Title: Gamma-tubulin complex component (gip-1), Caenorhabditis elegans

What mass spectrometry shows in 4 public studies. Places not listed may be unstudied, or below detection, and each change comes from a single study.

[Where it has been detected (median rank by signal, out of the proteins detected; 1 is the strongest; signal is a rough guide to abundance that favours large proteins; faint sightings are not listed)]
• young adult; rank 2800 of 5400 (1 study)
• whole animal; rank 3600 of 5500 (2 studies, 3000 to 4100)

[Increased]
• day 6 vs day 0, wild type — insoluble protein aggregates from Caenorhabditis elegans — 2-fold (n=3)